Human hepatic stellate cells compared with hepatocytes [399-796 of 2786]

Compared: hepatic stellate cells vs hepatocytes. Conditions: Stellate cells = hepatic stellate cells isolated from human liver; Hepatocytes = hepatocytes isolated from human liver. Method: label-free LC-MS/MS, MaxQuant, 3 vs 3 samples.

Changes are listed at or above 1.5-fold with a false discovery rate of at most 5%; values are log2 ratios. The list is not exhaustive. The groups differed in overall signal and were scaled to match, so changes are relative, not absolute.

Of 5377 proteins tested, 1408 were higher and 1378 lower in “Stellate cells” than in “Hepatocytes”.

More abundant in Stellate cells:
- NT5E – 5'-nucleotidase [+4.3, 3/3 agree]
- ACLY – ATP-citrate synthase [+4.3, 3/3 agree]
- LNPEP – Leucyl-cystinyl aminopeptidase [+4.3, 3/3 agree]
- ATP2B1 – Plasma membrane calcium-transporting ATPase 1 [+4.3, 3/3 agree]
- CAPN2 – Calpain-2 catalytic subunit [+4.2, 3/3 agree]
- GSN – Gelsolin [+4.2, 3/3 agree]
- GBA1 – Lysosomal acid glucosylceramidase [+4.2, 3/3 agree]
- CD63 – CD63 antigen [+4.2, 3/3 agree]
- VPS41 – Vacuolar protein sorting-associated protein 41 homolog [+4.2, 3/3 agree]
- ATP6V0D1 – V-type proton ATPase subunit d 1 [+4.2, 3/3 agree]
- KDELR3 – ER lumen protein-retaining receptor 3 [+4.1, 3/3 agree]
- NME4 – Nucleoside diphosphate kinase, mitochondrial [+4.1, 3/3 agree]
- LIMA1 – LIM domain and actin-binding protein 1 [+4.1, 3/3 agree]
- DCN – Decorin [+4.1, 3/3 agree]
- COL6A2 – Collagen alpha-2(VI) chain [+4.1, 3/3 agree]
- TBC1D2B – TBC1 domain family member 2B [+4.1, 3/3 agree]
- TMEM43 – Transmembrane protein 43 [+4.1, 3/3 agree]
- ALDOA – Fructose-bisphosphate aldolase A [+4.1, 3/3 agree]
- RALA – Ras-related protein Ral-A [+4.0, 3/3 agree]
- MPRIP – Myosin phosphatase Rho-interacting protein [+4.0, 3/3 agree]
- PWP1 – Periodic tryptophan protein 1 homolog [+4.0, 3/3 agree]
- ITPR3 – Inositol 1,4,5-trisphosphate-gated calcium channel ITPR3 [+4.0, 3/3 agree]
- MARCKSL1 – MARCKS-related protein [+4.0, 3/3 agree]
- DTD1 – D-aminoacyl-tRNA deacylase 1 [+4.0, 3/3 agree]
- ENDOD1 – Endonuclease domain-containing 1 protein [+4.0, 3/3 agree]
- RCN2 – Reticulocalbin-2 [+4.0, 3/3 agree]
- WASF2 – Actin-binding protein WASF2 [+4.0, 3/3 agree]
- ARHGEF1 – Rho guanine nucleotide exchange factor 1 [+4.0, 3/3 agree]
- TMEM263 – Transmembrane protein 263 [+4.0, 3/3 agree]
- GYG1 – Glycogenin-1 [+4.0, 3/3 agree]
- GSK3B – Glycogen synthase kinase-3 beta [+4.0, 3/3 agree]
- CSRP1 – Cysteine and glycine-rich protein 1 [+3.9, 3/3 agree]
- LPCAT2 – Lysophosphatidylcholine acyltransferase 2 [+3.9, 3/3 agree]
- MFSD1 – Lysosomal dipeptide transporter MFSD1 [+3.9, 3/3 agree]
- ATP6V1D – V-type proton ATPase subunit D [+3.9, 3/3 agree]
- OSBPL8 – Oxysterol-binding protein-related protein 8 [+3.9, 3/3 agree]
- TFRC – Transferrin receptor protein 1 [+3.8, 3/3 agree]
- FNDC3B – Fibronectin type III domain-containing protein 3B [+3.8, 3/3 agree]
- MAPRE1 – Microtubule-associated protein RP/EB family member 1 [+3.8, 3/3 agree]
- PLOD3 – Multifunctional procollagen lysine hydroxylase and glycosyltransferase LH3 [+3.8, 3/3 agree]
- PPP1R13L – RelA-associated inhibitor [+3.8, 3/3 agree]
- GSTM3 – Glutathione S-transferase Mu 3 [+3.8, 3/3 agree]
- EOGT – EGF domain-specific O-linked N-acetylglucosamine transferase [+3.8, 3/3 agree]
- AGTRAP – Type-1 angiotensin II receptor-associated protein [+3.8, 3/3 agree]
- PLP2 – Proteolipid protein 2 [+3.8, 3/3 agree]
- ATP6V1B2 – V-type proton ATPase subunit B, brain isoform [+3.8, 3/3 agree]
- PLIN3 – Perilipin-3 [+3.8, 3/3 agree]
- UTP18 – U3 small nucleolar RNA-associated protein 18 homolog [+3.7, 2/2 agree]
- DSTN – Destrin [+3.7, 3/3 agree]
- KIF5B – Kinesin-1 heavy chain [+3.7, 3/3 agree]
- SIRPA/SIRPB1 – Tyrosine-protein phosphatase non-receptor type substrate 1 [+3.7, 3/3 agree]
- EXOC4 – Exocyst complex component 4 [+3.7, 3/3 agree]
- SERPINB6 – Serpin B6 [+3.7, 3/3 agree]
- CASP3 – Caspase-3 [+3.7, 3/3 agree]
- ADD1 – Alpha-adducin [+3.7, 3/3 agree]
- CHST14 – Carbohydrate sulfotransferase 14 [+3.7, 3/3 agree]
- DRAP1 – Dr1-associated corepressor [+3.7, 3/3 agree]
- GIPC1 – PDZ domain-containing protein GIPC1 [+3.7, 3/3 agree]
- EPB41L3 – Band 4.1-like protein 3 [+3.7, 2/2 agree]
- CDK17 – Cyclin-dependent kinase 17 [+3.7, 3/3 agree]
- TRIOBP – TRIO and F-actin-binding protein [+3.7, 3/3 agree]
- CALD1 – Caldesmon [+3.7, 3/3 agree]
- NPC1 – NPC intracellular cholesterol transporter 1 [+3.6, 3/3 agree]
- ME1 – NADP-dependent malic enzyme [+3.6, 3/3 agree]
- TBCB – Tubulin-folding cofactor B [+3.6, 3/3 agree]
- TAGLN2 – Transgelin-2 [+3.6, 3/3 agree]
- CNN3 – Calponin-3 [+3.6, 3/3 agree]
- MYH10 – Myosin-10 [+3.6, 3/3 agree]
- IQGAP1 – Ras GTPase-activating-like protein IQGAP1 [+3.6, 3/3 agree]
- ITGB5 – Integrin beta-5 [+3.6, 3/3 agree]
- YBX3 – Y-box-binding protein 3 [+3.6, 3/3 agree]
- VASP – Vasodilator-stimulated phosphoprotein [+3.6, 3/3 agree]
- PTK2 – Focal adhesion kinase 1 [+3.6, 3/3 agree]
- ITGA5 – Integrin alpha-5 [+3.6, 3/3 agree]
- SLC25A33 – Solute carrier family 25 member 33 [+3.6, 3/3 agree]
- CHMP4B – Charged multivesicular body protein 4b [+3.6, 3/3 agree]
- VPS18 – Vacuolar protein sorting-associated protein 18 homolog [+3.6, 3/3 agree]
- ANXA2/ANXA2P2 – Annexin A2 [+3.6, 3/3 agree]
- ATP6V1E1 – V-type proton ATPase subunit E 1 [+3.6, 3/3 agree]
- EHD1 – EH domain-containing protein 1 [+3.6, 3/3 agree]
- ANXA5 – Annexin A5 [+3.6, 3/3 agree]
- TSC2 – Tuberin [+3.6, 3/3 agree]
- DPYSL3 – Dihydropyrimidinase-related protein 3 [+3.5, 3/3 agree]
- XPOT – Exportin-T [+3.5, 3/3 agree]
- HGFAC – Hepatocyte growth factor activator serine protease [+3.5, 3/3 agree]
- ADD3 – Gamma-adducin [+3.5, 3/3 agree]
- NFKB2 – Nuclear factor NF-kappa-B p100 subunit [+3.5, 3/3 agree]
- ERCC6/PGBD3 – DNA excision repair protein ERCC-6 [+3.5, 3/3 agree]
- MEST – Mesoderm-specific transcript homolog protein [+3.5, 3/3 agree]
- SDCBP – Syntenin-1 [+3.5, 3/3 agree]
- PYCR2 – Pyrroline-5-carboxylate reductase 2 [+3.5, 3/3 agree]
- ECE1 – Endothelin-converting enzyme 1 [+3.5, 3/3 agree]
- SRM – Spermidine synthase [+3.5, 3/3 agree]
- CLIC4 – Chloride intracellular channel protein 4 [+3.5, 3/3 agree]
- COL6A1 – Collagen alpha-1(VI) chain [+3.5, 3/3 agree]
- CD151 – CD151 antigen [+3.5, 3/3 agree]
- FN1 – Fibronectin [+3.5, 3/3 agree]
- SEPTIN11 – Septin-11 [+3.5, 3/3 agree]
- XPO5 – Exportin-5 [+3.5, 3/3 agree]
- SGSH – N-sulphoglucosamine sulphohydrolase [+3.4, 3/3 agree]

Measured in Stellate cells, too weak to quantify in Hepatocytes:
- EFEMP1 – EGF-containing fibulin-like extracellular matrix protein 1 [3/3 replicates]
- ATP2C1 – Calcium-transporting ATPase type 2C member 1 [3/3 replicates]
- MICAL1 – [F-actin]-monooxygenase MICAL1 [3/3 replicates]
- RAB11FIP5 – Rab11 family-interacting protein 5 [3/3 replicates]
- LTBP2 – Latent-transforming growth factor beta-binding protein 2 [3/3 replicates]
- GJA1 – Gap junction alpha-1 protein [3/3 replicates]
- MARVELD1 – MARVEL domain-containing protein 1 [3/3 replicates]
- ITGA7 – Integrin alpha-7 [3/3 replicates]
- TRPM4 – Transient receptor potential cation channel subfamily M member 4 [3/3 replicates]
- PTK7 – Inactive tyrosine-protein kinase 7 [3/3 replicates]
- CAP2 – Adenylyl cyclase-associated protein 2 [3/3 replicates]
- SMTN – Smoothelin [3/3 replicates]
- PTGES – Prostaglandin E synthase [3/3 replicates]
- SLC12A2 – Solute carrier family 12 member 2 [3/3 replicates]
- GFPT2 – Glutamine--fructose-6-phosphate aminotransferase [isomerizing] 2 [3/3 replicates]
- AFAP1 – Actin filament-associated protein 1 [3/3 replicates]
- ADAM9 – Disintegrin and metalloproteinase domain-containing protein 9 [3/3 replicates]
- IGF2BP2 – Insulin-like growth factor 2 mRNA-binding protein 2 [3/3 replicates]
- COL16A1 – Collagen alpha-1(XVI) chain [3/3 replicates]
- EMILIN1 – EMILIN-1 [3/3 replicates]
- SLC2A1 – Solute carrier family 2, facilitated glucose transporter member 1 [3/3 replicates]
- ASNS – Asparagine synthetase [glutamine-hydrolyzing] [3/3 replicates]
- LRRC32 – Transforming growth factor beta activator LRRC32 [3/3 replicates]
- LAPTM4A – Lysosomal-associated transmembrane protein 4A [3/3 replicates]
- SGCD – Delta-sarcoglycan [3/3 replicates]
- PROCR – Endothelial protein C receptor [3/3 replicates]
- PLA2G4A – Cytosolic phospholipase A2 [3/3 replicates]
- ECM1 – Extracellular matrix protein 1 [3/3 replicates]
- VCAN – Versican core protein [3/3 replicates]
- RAB34 – Ras-related protein Rab-34 [3/3 replicates]
- SLC9A1 – Sodium/hydrogen exchanger 1 [3/3 replicates]
- SMURF2 – E3 ubiquitin-protein ligase SMURF2 [3/3 replicates]
- PLSCR3 – Phospholipid scramblase 3 [3/3 replicates]
- ACTB – Actin beta [3/3 replicates]
- DAPK3 – Death-associated protein kinase 3 [3/3 replicates]
- PDGFRA – Platelet-derived growth factor receptor alpha [3/3 replicates]
- PLCB3 – 1-phosphatidylinositol 4,5-bisphosphate phosphodiesterase beta-3 [3/3 replicates]
- GPC1 – Glypican-1 [3/3 replicates]
- MEAK7 – MTOR-associated protein MEAK7 [3/3 replicates]
- RAB23 – Ras-related protein Rab-23 [3/3 replicates]
- PAPSS1 – Bifunctional 3'-phosphoadenosine 5'-phosphosulfate synthase 1 [3/3 replicates]
- PLXDC2 – Plexin domain-containing protein 2 [3/3 replicates]
- ARMCX1 – Armadillo repeat-containing X-linked protein 1 [3/3 replicates]
- CARMIL1 – F-actin-uncapping protein LRRC16A [3/3 replicates]
- MELTF – Melanotransferrin [3/3 replicates]
- PHLDB1 – Pleckstrin homology-like domain family B member 1 [3/3 replicates]
- RCC2 – Protein RCC2 [3/3 replicates]
- LRP10 – Low-density lipoprotein receptor-related protein 10 [3/3 replicates]
- ANXA3 – Annexin A3 [3/3 replicates]
- ANKRD13A – Ankyrin repeat domain-containing protein 13A [3/3 replicates]
- SLC7A5 – Large neutral amino acids transporter small subunit 1 [3/3 replicates]
- KIF2A – Kinesin-like protein KIF2A [3/3 replicates]
- RBMS2 – RNA-binding motif, single-stranded-interacting protein 2 [3/3 replicates]
- CD248 – Endosialin [3/3 replicates]
- NFASC – Neurofascin [3/3 replicates]
- TMEM65 – Transmembrane protein 65 [3/3 replicates]
- SH3BP4 – SH3 domain-binding protein 4 [3/3 replicates]
- SLC38A1 – Sodium-coupled neutral amino acid symporter 1 [3/3 replicates]
- ADGRE5 – Adhesion G protein-coupled receptor E5 [3/3 replicates]
- A6NM71 – PRA1 family protein [3/3 replicates]
- STXBP1 – Syntaxin-binding protein 1 [3/3 replicates]
- NAT14 – Probable N-acetyltransferase 14 [3/3 replicates]
- TNFAIP2 – Tumor necrosis factor alpha-induced protein 2 [3/3 replicates]
- SLC12A9 – Solute carrier family 12 member 9 [3/3 replicates]
- INPPL1 – Phosphatidylinositol 3,4,5-trisphosphate 5-phosphatase 2 [3/3 replicates]
- MAPK3 – Mitogen-activated protein kinase 3 [3/3 replicates]
- CHPF2 – Chondroitin sulfate glucuronyltransferase [3/3 replicates]
- PKN1 – Serine/threonine-protein kinase N1 [3/3 replicates]
- PLAT – Tissue-type plasminogen activator [3/3 replicates]
- COL8A1 – Collagen alpha-1(VIII) chain [3/3 replicates]
- ALDH1A3 – Retinaldehyde dehydrogenase 3 [3/3 replicates]
- TES – Testin [3/3 replicates]
- BCAT1 – Branched-chain-amino-acid aminotransferase, cytosolic [3/3 replicates]
- EDIL3 – EGF-like repeat and discoidin I-like domain-containing protein 3 [3/3 replicates]
- GABARAPL2 – Gamma-aminobutyric acid receptor-associated protein-like 2 [3/3 replicates]
- TMEM59 – Transmembrane protein 59 [3/3 replicates]
- XXYLT1 – Xyloside xylosyltransferase 1 [3/3 replicates]
- DCLK1 – Serine/threonine-protein kinase DCLK1 [3/3 replicates]
- ACTG2 – Actin, gamma-enteric smooth muscle [3/3 replicates]
- FBLN2 – Fibulin-2 [3/3 replicates]
- NRP1 – Neuropilin-1 [3/3 replicates]
- PLCG1 – 1-phosphatidylinositol 4,5-bisphosphate phosphodiesterase gamma-1 [3/3 replicates]
- PLXNA1 – Plexin-A1 [3/3 replicates]
- ARHGEF17 – Rho guanine nucleotide exchange factor 17 [3/3 replicates]
- CRIM1 – Cysteine-rich motor neuron 1 protein [3/3 replicates]
- PODXL – Podocalyxin [3/3 replicates]
- SERINC3 – Serine incorporator 3 [3/3 replicates]
- EXOC1 – Exocyst complex component 1 [3/3 replicates]
- SLC2A3 – Solute carrier family 2, facilitated glucose transporter member 3 [3/3 replicates]
- CLDN11 – Claudin-11 [3/3 replicates]
- PTPN12 – Tyrosine-protein phosphatase non-receptor type 12 [3/3 replicates]
- OSMR – Oncostatin-M-specific receptor subunit beta [3/3 replicates]
- HEG1 – Protein HEG homolog 1 [3/3 replicates]
- NAV1 – Neuron navigator 1 [3/3 replicates]
- ASAP1 – Arf-GAP with SH3 domain, ANK repeat and PH domain-containing protein 1 [3/3 replicates]
- SLC4A7 – Sodium bicarbonate cotransporter 3 [3/3 replicates]
- MICALL2 – MICAL-like protein 2 [3/3 replicates]
- UBLCP1 – Ubiquitin-like domain-containing CTD phosphatase 1 [3/3 replicates]
- NID2 – Nidogen-2 [3/3 replicates]

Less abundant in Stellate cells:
- MAOA – Amine oxidase [flavin-containing] A [-6.4, 3/3 agree]
- ASS1 – Argininosuccinate synthase [-6.4, 3/3 agree]
- MAT1A – S-adenosylmethionine synthase isoform type-1 [-6.3, 3/3 agree]
- KMO – Kynurenine 3-monooxygenase [-6.3, 2/2 agree]
- L2HGDH – L-2-hydroxyglutarate dehydrogenase, mitochondrial [-6.3, 3/3 agree]
- CES1 – Liver carboxylesterase 1 [-6.3, 3/3 agree]
- CISD3 – CDGSH iron-sulfur domain-containing protein 3, mitochondrial [-6.3, 3/3 agree]
- SERPING1 – Plasma protease C1 inhibitor [-6.3, 3/3 agree]
- PCCB – Propionyl-CoA carboxylase beta chain, mitochondrial [-6.3, 3/3 agree]
- SEPHS2 – Selenide, water dikinase 2 [-6.3, 3/3 agree]
- COQ5 – 2-methoxy-6-polyprenyl-1,4-benzoquinol methylase, mitochondrial [-6.2, 2/2 agree]
- SORBS1 – Sorbin and SH3 domain-containing protein 1 [-6.2, 2/2 agree]
- COBLL1 – Cordon-bleu protein-like 1 [-6.2, 2/2 agree]
- GYS2 – Glycogen [starch] synthase, liver [-6.2, 3/3 agree]
- ACAD11 – Acyl-CoA dehydrogenase family member 11 [-6.1, 3/3 agree]
- ALDH2 – Aldehyde dehydrogenase, mitochondrial [-6.0, 3/3 agree]
- MCEE – Methylmalonyl-CoA epimerase, mitochondrial [-6.0, 3/3 agree]
- CMBL – Carboxymethylenebutenolidase homolog [-6.0, 3/3 agree]
- TLCD4 – TLC domain-containing protein 4 [-6.0, 2/2 agree]
- DHTKD1 – 2-oxoadipate dehydrogenase complex component E1 [-6.0, 3/3 agree]
- GCDH – Glutaryl-CoA dehydrogenase, mitochondrial [-6.0, 3/3 agree]
- FAH – Fumarylacetoacetase [-6.0, 3/3 agree]
- DNAH3 – Dynein axonemal heavy chain 3 [-5.9, 2/2 agree]
- AKR1C3 – Aldo-keto reductase family 1 member C3 [-5.9, 2/2 agree]
- UGT1A1 – UDP-glucuronosyltransferase 1A1 [-5.9, 3/3 agree]
- SFXN2 – Sideroflexin-2 [-5.9, 2/2 agree]
- DDT/DDTL – D-dopachrome decarboxylase [-5.9, 3/3 agree]
- PEMT – Phosphatidylethanolamine N-methyltransferase [-5.9, 3/3 agree]
- PRXL2A – Peroxiredoxin-like 2A [-5.8, 3/3 agree]
- CYP7B1 – Cytochrome P450 7B1 [-5.8, 2/2 agree]
- DCAF11 – DDB1- and CUL4-associated factor 11 [-5.8, 2/2 agree]
- AUH – Methylglutaconyl-CoA hydratase, mitochondrial [-5.8, 3/3 agree]
- ASL – Argininosuccinate lyase [-5.8, 3/3 agree]
- ABCC3 – ATP-binding cassette sub-family C member 3 [-5.8, 3/3 agree]
- ARSD – Arylsulfatase D [-5.8, 3/3 agree]
- CP – Ceruloplasmin [-5.8, 3/3 agree]
- ACOX2 – Peroxisomal acyl-coenzyme A oxidase 2 [-5.8, 3/3 agree]
- TXNRD2 – Thioredoxin reductase 2, mitochondrial [-5.7, 3/3 agree]
- ARHGEF10L – Rho guanine nucleotide exchange factor 10-like protein [-5.7, 2/2 agree]
- PPP3CB – Serine/threonine-protein phosphatase 2B catalytic subunit beta isoform [-5.7, 2/2 agree]
- MPST – 3-mercaptopyruvate sulfurtransferase [-5.7, 3/3 agree]
- ACADM – Medium-chain specific acyl-CoA dehydrogenase, mitochondrial [-5.7, 3/3 agree]
- PCCA – Propionyl-CoA carboxylase alpha chain, mitochondrial [-5.7, 3/3 agree]
- CYB5A – Cytochrome b5 [-5.7, 3/3 agree]
- ETFDH – Electron transfer flavoprotein-ubiquinone oxidoreductase, mitochondrial [-5.7, 3/3 agree]
- NADK2 – NAD kinase 2, mitochondrial [-5.6, 3/3 agree]
- CAT – Catalase [-5.6, 3/3 agree]
- PC – Pyruvate carboxylase, mitochondrial [-5.6, 3/3 agree]
- PCK2 – Phosphoenolpyruvate carboxykinase [GTP], mitochondrial [-5.6, 3/3 agree]
- GSTZ1 – Maleylacetoacetate isomerase [-5.6, 3/3 agree]
- ENPP1 – Ectonucleotide pyrophosphatase/phosphodiesterase family member 1 [-5.6, 2/2 agree]
- AKR1C2 – Aldo-keto reductase family 1 member C2 [-5.6, 3/3 agree]
- ALDH4A1 – Delta-1-pyrroline-5-carboxylate dehydrogenase, mitochondrial [-5.5, 3/3 agree]
- ANXA10 – Annexin A10 [-5.5, 2/2 agree]
- EPB41 – Protein 4.1 [-5.5, 2/2 agree]
- AMACR – Alpha-methylacyl-CoA racemase [-5.5, 3/3 agree]
- GALE – UDP-glucose 4-epimerase [-5.5, 2/2 agree]
- KIAA1217 – Sickle tail protein homolog [-5.5, 3/3 agree]
- QDPR – Dihydropteridine reductase [-5.5, 3/3 agree]
- MMUT – Methylmalonyl-CoA mutase, mitochondrial [-5.5, 3/3 agree]
- SULT1A1 – Sulfotransferase 1A1 [-5.5, 2/2 agree]
- GPAM – Glycerol-3-phosphate acyltransferase 1, mitochondrial [-5.4, 3/3 agree]
- ALDH1L1 – Cytosolic 10-formyltetrahydrofolate dehydrogenase [-5.4, 3/3 agree]
- STBD1 – Starch-binding domain-containing protein 1 [-5.4, 3/3 agree]
- ABCA6 – ATP-binding cassette sub-family A member 6 [-5.4, 2/2 agree]
- ABCB1 – ATP-dependent translocase ABCB1 [-5.4, 3/3 agree]
- GSTT1 – Glutathione S-transferase theta-1 [-5.4, 2/2 agree]
- ACAA2 – 3-ketoacyl-CoA thiolase, mitochondrial [-5.4, 3/3 agree]
- SAA4 – Serum amyloid A-4 protein [-5.3, 2/2 agree]
- GLS2 – Glutaminase liver isoform, mitochondrial [-5.3, 2/2 agree]
- STEAP3 – Metalloreductase STEAP3 [-5.3, 3/3 agree]
- DHRS1 – Dehydrogenase/reductase SDR family member 1 [-5.3, 3/3 agree]
- MMAA – Methylmalonic aciduria type A protein, mitochondrial [-5.3, 3/3 agree]
- ALKBH7 – Alpha-ketoglutarate-dependent dioxygenase alkB homolog 7, mitochondrial [-5.3, 3/3 agree]
- ITIH1 – Inter-alpha-trypsin inhibitor heavy chain H1 [-5.3, 3/3 agree]
- SPRYD4 – SPRY domain-containing protein 4 [-5.2, 3/3 agree]
- MLYCD – Malonyl-CoA decarboxylase, mitochondrial [-5.2, 3/3 agree]
- HIBCH – 3-hydroxyisobutyryl-CoA hydrolase, mitochondrial [-5.2, 3/3 agree]
- ACAD10 – Acyl-CoA dehydrogenase family member 10 [-5.2, 3/3 agree]
- TTC38 – Tetratricopeptide repeat protein 38 [-5.2, 3/3 agree]
- MAL2 – Protein MAL2 [-5.2, 3/3 agree]
- MCCC1 – Methylcrotonoyl-CoA carboxylase subunit alpha, mitochondrial [-5.2, 3/3 agree]
- KIF13B – Kinesin-like protein KIF13B [-5.2, 2/2 agree]
- COMTD1 – Catechol O-methyltransferase domain-containing protein 1 [-5.2, 2/2 agree]
- C1R – Complement C1r subcomponent [-5.2, 3/3 agree]
- C3 – Complement C3 [-5.1, 3/3 agree]
- GALK1 – Galactokinase [-5.1, 3/3 agree]
- A2M – Alpha-2-macroglobulin [-5.1, 3/3 agree]
- DBT – Lipoamide acyltransferase component of branched-chain alpha-keto acid dehydrogenase complex, mitochondrial [-5.1, 3/3 agree]
- ABHD5 – 1-acylglycerol-3-phosphate O-acyltransferase ABHD5 [-5.1, 3/3 agree]
- COQ6 – Ubiquinone biosynthesis monooxygenase COQ6, mitochondrial [-5.1, 3/3 agree]
- MPO – Myeloperoxidase [-5.1, 2/2 agree]
- GUSB – Beta-glucuronidase [-5.1, 3/3 agree]
- BCKDHB – 2-oxoisovalerate dehydrogenase subunit beta, mitochondrial [-5.1, 3/3 agree]
- HDHD3 – Haloacid dehalogenase-like hydrolase domain-containing protein 3 [-5.0, 3/3 agree]
- AKR1C1 – Aldo-keto reductase family 1 member C1 [-5.0, 3/3 agree]
- GCLC – Glutamate--cysteine ligase catalytic subunit [-5.0, 3/3 agree]
- GRHPR – Glyoxylate reductase/hydroxypyruvate reductase [-5.0, 3/3 agree]
- NAAA – N-acylethanolamine-hydrolyzing acid amidase [-5.0, 3/3 agree]
- DECR1 – 2,4-dienoyl-CoA reductase [(3E)-enoyl-CoA-producing], mitochondrial [-5.0, 3/3 agree]

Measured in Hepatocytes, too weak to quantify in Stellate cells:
- ASPG – 60 kDa lysophospholipase [3/3 replicates]
- SLC38A4 – Sodium-coupled neutral amino acid transporter 4 [3/3 replicates]
- AGMO – Alkylglycerol monooxygenase [3/3 replicates]
- TMPRSS6 – Transmembrane protease serine 6 [3/3 replicates]
- PCK1 – Phosphoenolpyruvate carboxykinase, cytosolic [GTP] [3/3 replicates]
- HSD3B7 – 3 beta-hydroxysteroid dehydrogenase type 7 [3/3 replicates]
- HPN – Serine protease hepsin [3/3 replicates]
- AMBP – Protein AMBP [3/3 replicates]
- ABCB4 – Phosphatidylcholine translocator ABCB4 [3/3 replicates]
- SLC43A1 – Large neutral amino acids transporter small subunit 3 [3/3 replicates]
- APOA2 – Apolipoprotein A-II [3/3 replicates]
- SERPIND1 – Heparin cofactor 2 [3/3 replicates]
- ESRRB/ESRRG – Steroid hormone receptor ERR2 [3/3 replicates]
- SEC16B – Protein transport protein Sec16B [3/3 replicates]
- TTPA – Alpha-tocopherol transfer protein [3/3 replicates]
- CYP2J2 – Cytochrome P450 2J2 [3/3 replicates]
- SLC22A7 – Solute carrier family 22 member 7 [3/3 replicates]
- NUDT6 – Nucleoside diphosphate-linked moiety X motif 6 [3/3 replicates]
- LRG1 – Leucine-rich alpha-2-glycoprotein [3/3 replicates]
- TMEM82 – Transmembrane protein 82 [3/3 replicates]
- F7 – Coagulation factor VII [3/3 replicates]
- HOOK1 – Protein Hook homolog 1 [3/3 replicates]
- PLEKHA7 – Pleckstrin homology domain-containing family A member 7 [3/3 replicates]
- KYNU – Kynureninase [3/3 replicates]
- C8A – Complement component C8 alpha chain [3/3 replicates]
- PLEKHA6 – Pleckstrin homology domain-containing family A member 6 [3/3 replicates]
- CYP2C18 – Cytochrome P450 2C18 [3/3 replicates]
- LPA – Apolipoprotein(a) [3/3 replicates]
- RAB17 – Ras-related protein Rab-17 [3/3 replicates]
- CFHR2 – Complement factor H-related protein 2 [3/3 replicates]
- RDH5 – Retinol dehydrogenase 5 [3/3 replicates]
- CDH1 – Cadherin-1 [3/3 replicates]
- AQP11 – Aquaporin-11 [3/3 replicates]
- SLC19A3 – Thiamine transporter 2 [3/3 replicates]
- RBP5 – Retinol-binding protein 5 [3/3 replicates]
- SDS – L-serine dehydratase/L-threonine deaminase [3/3 replicates]
- COQ3 – Ubiquinone biosynthesis O-methyltransferase, mitochondrial [3/3 replicates]
- F2 – Prothrombin [3/3 replicates]
- APOA4 – Apolipoprotein A-IV [3/3 replicates]
- ACBD4 – Acyl-CoA-binding domain-containing protein 4 [3/3 replicates]
- ANXA9 – Annexin A9 [3/3 replicates]
- TAT – Tyrosine aminotransferase [3/3 replicates]
- CTSH – Pro-cathepsin H [3/3 replicates]
- GCHFR – GTP cyclohydrolase 1 feedback regulatory protein [3/3 replicates]
- NUDT8 – Mitochondrial coenzyme A diphosphatase NUDT8 [3/3 replicates]
- PLA2G12B – Group XIIB secretory phospholipase A2-like protein [3/3 replicates]
- KLKB1 – Plasma kallikrein [3/3 replicates]
- OAS1 – 2'-5'-oligoadenylate synthase 1 [3/3 replicates]
- CIDEB – Lipid transferase CIDEB [3/3 replicates]
- CLRN3 – Clarin-3 [3/3 replicates]
- LLGL2 – LLGL scribble cell polarity complex component 2 [3/3 replicates]
- IGKC [3/3 replicates]
- MYO5B – Unconventional myosin-Vb [3/3 replicates]
- PEX11A – Peroxisomal membrane protein 11A [3/3 replicates]
- CYP39A1 – 24-hydroxycholesterol 7-alpha-hydroxylase [3/3 replicates]
- AS3MT – Arsenite methyltransferase [3/3 replicates]
- SAA1 – Serum amyloid A-1 protein [3/3 replicates]
- AHSG – Alpha-2-HS-glycoprotein [3/3 replicates]
- TJP3 – Tight junction protein ZO-3 [3/3 replicates]
- RBKS – Ribokinase [3/3 replicates]
- GOLT1A – Vesicle transport protein GOT1A [3/3 replicates]
- CHST13 – Carbohydrate sulfotransferase 13 [3/3 replicates]
- TM4SF5 – Transmembrane 4 L6 family member 5 [3/3 replicates]
- C8G – Complement component C8 gamma chain [3/3 replicates]
- GPX2 – Glutathione peroxidase 2 [3/3 replicates]
- IGFALS – Insulin-like growth factor-binding protein complex acid labile subunit [3/3 replicates]
- TRAF4 – TNF receptor-associated factor 4 [3/3 replicates]
- LY75 – Lymphocyte antigen 75 [3/3 replicates]
- SAT2 – Thialysine N-epsilon-acetyltransferase [3/3 replicates]
- ACOT12 – Acetyl-coenzyme A thioesterase [3/3 replicates]
- MYORG – Myogenesis-regulating glycosidase [3/3 replicates]
- PALMD – Palmdelphin [3/3 replicates]
- ABHD3 – Phospholipase ABHD3 [3/3 replicates]
- TCEA3 – Transcription elongation factor A protein 3 [3/3 replicates]
- AFMID – Kynurenine formamidase [3/3 replicates]
- SLC26A1 – Sulfate anion transporter 1 [3/3 replicates]
- DDC – Aromatic-L-amino-acid decarboxylase [3/3 replicates]
- TSTD1 – Thiosulfate:glutathione sulfurtransferase [3/3 replicates]
- CPN2 – Carboxypeptidase N subunit 2 [3/3 replicates]
- ABHD15 – Protein ABHD15 [3/3 replicates]
- SULT1B1 – Sulfotransferase 1B1 [3/3 replicates]
- COBL – Protein cordon-bleu [3/3 replicates]
- CERS4 – Ceramide synthase 4 [3/3 replicates]
- MOCS1 – Molybdenum cofactor biosynthesis protein 1 [3/3 replicates]
- GCKR – Glucokinase regulatory protein [3/3 replicates]
- IGHA1 – Immunoglobulin heavy constant alpha 1 [3/3 replicates]
- IYD – Iodotyrosine deiodinase 1 [3/3 replicates]
- PRODH – Proline dehydrogenase 1, mitochondrial [3/3 replicates]
- XYLB – Xylulose kinase [3/3 replicates]
- ST3GAL6 – Type 2 lactosamine alpha-2,3-sialyltransferase [3/3 replicates]
- RBBP9 – Serine hydrolase RBBP9 [3/3 replicates]
- BSDC1 – BSD domain-containing protein 1 [3/3 replicates]
- OCLN – Occludin [3/3 replicates]
- GAMT – Guanidinoacetate N-methyltransferase [3/3 replicates]
- SERPINF2 – Alpha-2-antiplasmin [3/3 replicates]
- CAMSAP3 – Calmodulin-regulated spectrin-associated protein 3 [3/3 replicates]
- HNF4A – Hepatocyte nuclear factor 4-alpha [3/3 replicates]
- CLDN3 – Claudin-3 [3/3 replicates]
- CREB3L3 – Cyclic AMP-responsive element-binding protein 3-like protein 3 [3/3 replicates]